== Homo sapiens ZNF346 (Zinc finger protein 346) (entries 1 to 160 of 320) ==

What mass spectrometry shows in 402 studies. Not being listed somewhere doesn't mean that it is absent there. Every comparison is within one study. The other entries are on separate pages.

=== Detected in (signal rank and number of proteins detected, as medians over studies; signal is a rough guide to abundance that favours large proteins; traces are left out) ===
Flp-In T-REx 293 cells: no. 1300 of 8300 (1 study)
neurons: no. 1300 of 5800 (1 study)
double-positive cells: no. 1500 of 5800 (1 study)
Ishikawa cells: no. 1800 of 6800 (1 study)
mammary xenograft tumor (Homo sapiens with Mus musculus): no. 2100 of 8100 (1 study)
neural progenitor cells: no. 2000 of 7300 (3 studies, 1600 to 4500)
cancer cell lines: no. 2000 of 7300 (1 study)
TIG-3 cells: no. 2000 of 6700 (1 study)
GP2d cells: no. 2000 of 6700 (1 study)
Merkel cell carcinoma xenograft tumor (Homo sapiens with Mus musculus): no. 2600 of 11000 (1 study)
midbrain organoids: no. 2000 of 6300 (1 study)
K029A cells: no. 2100 of 6600 (1 study)
D283 Med cells: no. 2700 of 9600 (1 study)
iPSC-derived midbrain progenitor cells: no. 2300 of 6700 (1 study)
iPSC-derived neuronal cells: no. 2400 of 7600 (1 study)
HL-60 cells: no. 1900 of 4600 (2 studies, 1200 to 2600)
OV231 cells: no. 2400 of 7200 (1 study)
Flp-In 293 cells: no. 2600 of 7700 (1 study)
SEM cells: no. 2700 of 8100 (1 study)
Hep3B2.1-7 cells: no. 2600 of 6600 (1 study)
MEL202 R625G-DEG cells: no. 2800 of 7900 (1 study)
prostate tumor orthograft (Homo sapiens with Mus musculus): no. 1800 of 3100 (1 study)
KCNR cells: no. 3000 of 8700 (1 study)
MOLT-4 cells: no. 2500 of 6100 (1 study)
N/TERT-1 keratinocytes: no. 2700 of 6900 (1 study)
SaOS-2 cells: no. 2500 of 5400 (2 studies, 1300 to 3600)
HEK293 Flp-In cells: no. 3100 of 8400 (1 study)
LP-1 cells: no. 3100 of 8100 (1 study)
EA.hy926 cells: no. 3000 of 7900 (2 studies, 2800 to 3300)
glioma stem cells: no. 2900 of 7000 (3 studies, 1700 to 4600)
HEK293T cells: no. 2700 of 5800 (29 studies, middle half 2100 to 3100)
telencephalic organoids: no. 2700 of 5900 (1 study)
iPSC-derived neural cells: no. 3300 of 8300 (1 study)
MRC-5 cells: no. 2800 of 5900 (1 study)
stem cell-derived islets: no. 2500 of 4700 (1 study)
SNU-C5 cells (Homo sapiens with Escherichia coli): no. 3500 of 9100 (1 study)
1321N1 cells: no. 3800 of 11000 (1 study)
iPSC-derived dopaminergic neurons: no. 3500 of 8800 (1 study)
HEK293 cells: no. 3200 of 7100 (27 studies, middle half 2500 to 3900)
A549-ACE2 cells: no. 2700 of 5100 (1 study)
mobilized peripheral blood CD34+ cells: no. 3500 of 8300 (1 study)
lentoid bodies: no. 3600 of 8700 (1 study)
A549-ACE2 cells (Homo sapiens with Severe acute respiratory syndrome coronavirus 2): no. 2700 of 5200 (1 study)
colorectal cancer organoids: no. 3000 of 6200 (1 study)
induced neurons: no. 3400 of 7800 (2 studies, 2400 to 4400)
testis: no. 2900 of 5700 (1 study)
MDA-MB-231 cells: no. 3400 of 7700 (5 studies, 2500 to 4800)
MAST109 cells: no. 3600 of 8700 (1 study)
CD4+ T cells: no. 3400 of 7700 (2 studies, 1800 to 5100)
WaGa cells (Homo sapiens with Merkel cell polyomavirus): no. 2500 of 4200 (1 study)
embryoid bodies: no. 3800 of 9500 (1 study)
SK-MEL-28 cells: no. 4100 of 11000 (1 study)
A375R cells: no. 2900 of 5600 (1 study)
iPSC-derived cardiomyocytes: no. 3200 of 6500 (3 studies, 2600 to 4100)
PEO1 cells: no. 3200 of 6300 (1 study)
BE(2)-C cells: no. 3500 of 7400 (1 study)
HUVEC: no. 3700 of 8500 (3 studies, 3500 to 4200)
SW1990 cells: no. 3400 of 7000 (1 study)
MRC-5 cells (Homo sapiens with Simian adenovirus Y25 with Severe acute respiratory syndrome coronavirus 2): no. 3100 of 5900 (1 study)
SK-OV-3 cells: no. 2500 of 3900 (1 study)
NALM-6 cells: no. 3700 of 8100 (1 study)
SNU-423 cells: no. 3300 of 6600 (1 study)
Jurkat cells: no. 3400 of 7100 (10 studies, middle half 2700 to 3900)
LM3 cells: no. 2900 of 5300 (1 study)
Hs 578T cells: no. 3000 of 5600 (2 studies, 2300 to 3800)
HEK293T cells (Homo sapiens with Severe acute respiratory syndrome coronavirus 2): no. 2900 of 5200 (1 study)
NCI-H660 cells: no. 4000 of 9500 (1 study)
SW480 cells: no. 3600 of 7900 (5 studies, 3000 to 6300)
breast tumor: no. 2800 of 4600 (1 study)
MCF10A cells: no. 3500 of 7300 (4 studies, 2600 to 3900)
kidney endothelial cells: no. 3800 of 8500 (1 study)
SNU-C5 cells: no. 3700 of 8000 (1 study)
MD55A3 cells: no. 3600 of 7700 (1 study)
T-REx-293 cells: no. 3500 of 7100 (2 studies, 3300 to 3600)
T-ALL cells: no. 3600 of 7500 (1 study)
Mast97 cells: no. 3900 of 8700 (1 study)
K562 cells: no. 3500 of 6900 (16 studies, middle half 2800 to 3900)
stem cell-derived cerebral organoids: no. 3100 of 5600 (1 study)
SH-SY5Y cells: no. 3700 of 7500 (11 studies, middle half 3300 to 4500)
LS174T cells: no. 3300 of 6000 (1 study)
cerebral organoids: no. 3500 of 6800 (5 studies, 1500 to 3900)
BT40 cells: no. 2900 of 4600 (1 study)
QBI-293 cells: no. 3500 of 7000 (1 study)
leukemic stem/progenitor cells: no. 3800 of 7800 (1 study)
prostate cancer cells: no. 3600 of 7100 (3 studies, 1100 to 4400)
embryonic stem cells: no. 3600 of 7200 (5 studies, 2800 to 4700)
SW620 cells: no. 3600 of 7300 (2 studies, 3500 to 3800)
MCF-7 cells: no. 3600 of 7000 (14 studies, middle half 3300 to 4400)
MFM223 and MDA-MB-231 cells: no. 3600 of 6900 (1 study)
NCI-H292 cells: no. 3300 of 6000 (1 study)
lung endothelial cells: no. 4000 of 8500 (1 study)
SK-N-BE(2) cells: no. 3500 of 6600 (2 studies, 3400 to 3600)
LGG275 astrocytoma cells: no. 3100 of 5300 (1 study)
OCI-Ly1 cells: no. 3800 of 7900 (1 study)
cortical organoids: no. 3400 of 6100 (1 study)
HCT-15 cells: no. 3300 of 5900 (2 studies, 2400 to 4200)
liver endothelial cells: no. 4000 of 8400 (1 study)
endothelial colony forming cells: no. 4000 of 8300 (1 study)
PC-3 cells: no. 3800 of 7500 (5 studies, 2500 to 4200)
MIA PaCa-2 cells: no. 3400 of 6100 (7 studies, 2800 to 5500)
MDA-MB-468 cells: no. 4100 of 8800 (2 studies, 3600 to 4500)
brain endothelial cells: no. 4000 of 8500 (1 study)
umbilical vein endothelial cells: no. 3300 of 5600 (2 studies)
AC16 cells (Homo sapiens with Severe acute respiratory syndrome coronavirus 2): no. 2900 of 4400 (1 study)
AsPC-1 cells: no. 3600 of 6700 (1 study)
A549 cells: no. 3800 of 7400 (12 studies, middle half 3300 to 4200)
PNT1A cells: no. 3200 of 5300 (1 study)
OECM-1 cells: no. 3600 of 6700 (1 study)
H460 cells: no. 3600 of 6500 (1 study)
astrocytes (Homo sapiens with Human immunodeficiency virus 1 with Severe acute respiratory syndrome coronavirus 2): no. 3300 of 5600 (1 study)
cardiac endothelial cells: no. 4100 of 8400 (1 study)
LPS141 cells: no. 3600 of 6600 (1 study)
A549 cells (Homo sapiens with Influenza A virus): no. 4200 of 8800 (2 studies, 3800 to 4600)
IMR-90 cells: no. 3900 of 7500 (1 study)
CD34+ hematopoietic stem/progenitor cells: no. 3800 of 7000 (1 study)
blood outgrowth endothelial cells: no. 4100 of 8300 (1 study)
pancreatic neuroendocrine neoplasm: no. 3800 of 7000 (1 study)
HCT116 cells: no. 4100 of 8100 (8 studies, middle half 3800 to 4500)
22Rv1 cells: no. 3400 of 5500 (2 studies, 2700 to 4000)
OV81.2 cells: no. 3900 of 7200 (1 study)
THP-1 cells: no. 3600 of 6200 (6 studies, 2300 to 4400)
dermal fibroblasts: no. 3500 of 5900 (3 studies, 3200 to 5400)
BLM cells: no. 4000 of 7700 (1 study)
astrocytes (Homo sapiens with Severe acute respiratory syndrome coronavirus 2): no. 3400 of 5600 (1 study)
H1299 cells: no. 4000 of 7500 (2 studies, 3500 to 4500)
MOLM-13 cells: no. 3700 of 6600 (2 studies, 2600 to 4900)
HepG2 cells: no. 4100 of 7800 (12 studies, middle half 3000 to 4500)
iPSC-derived cardiac cells: no. 3800 of 6800 (1 study)
OVCAR-3 cells: no. 4300 of 8700 (2 studies, 3700 to 4900)
aortic endothelial cells: no. 4300 of 8600 (1 study)
cardiac organoids: no. 3800 of 6600 (1 study)
HaCaT cells (Homo sapiens with Human alphaherpesvirus 1): no. 3500 of 5800 (1 study)
Burkitt lymphoma tumor: no. 3200 of 4900 (1 study)
A-498 cells: no. 4000 of 7400 (1 study)
HT-29 cells: no. 4500 of 9100 (3 studies, 2500 to 5300)
THP-1 macrophages: no. 3500 of 5500 (2 studies, 3400 to 3600)
astrocytes: no. 3500 of 5600 (1 study)
iPSC-derived astrocytes (Homo sapiens with JC polyomavirus): no. 4100 of 7600 (1 study)
SK-N-BE(2)-C cells: no. 3200 of 4700 (1 study)
induced pluripotent stem cells: no. 4200 of 8000 (9 studies, middle half 4000 to 4300)
VCaP cells: no. 4000 of 7100 (1 study)
HMy2.C1R cells: no. 4100 of 7700 (1 study)
skin tumor: no. 3800 of 6500 (1 study)
Ramos cells: no. 3600 of 5700 (2 studies, 2600 to 4500)
ARPE-19 cells: no. 4300 of 8300 (1 study)
GAMG cells: no. 4000 of 7000 (2 studies, 3700 to 4200)
BT-20 cells: no. 4300 of 8100 (1 study)
prostate cancer organoids: no. 4000 of 7100 (1 study)
NB1 cells: no. 4300 of 8300 (2 studies, 4000 to 4600)
fibroblasts (Homo sapiens with Human betaherpesvirus 5): no. 3900 of 6900 (1 study)
MV4-11 cells: no. 4100 of 7400 (3 studies, 3400 to 4600)
LS180 cells: no. 5000 of 11000 (1 study)
A375 cells: no. 4000 of 6800 (7 studies, 2500 to 5600)
1BR3-hTERT cells: no. 4100 of 7400 (1 study)
osteoblasts: no. 4000 of 7100 (1 study)
ovarian clear cell carcinoma cells: no. 3800 of 6100 (1 study)
soleus muscle: no. 3700 of 5800 (1 study)
HEL cells: no. 3600 of 5500 (1 study)
Huh7 cells: no. 4200 of 7500 (8 studies, middle half 3000 to 4700)
U937 cells: no. 4100 of 7300 (1 study)